## Daphnia magna APZ42_024904 Importin-4

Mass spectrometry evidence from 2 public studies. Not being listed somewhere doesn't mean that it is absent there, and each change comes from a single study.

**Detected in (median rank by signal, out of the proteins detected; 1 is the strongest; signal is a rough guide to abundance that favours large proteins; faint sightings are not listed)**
- whole body; rank 910 of 4400 (1 study)
- gut; rank 1200 of 5000 (1 study)
- whole organism; rank 790 of 2300 (1 study)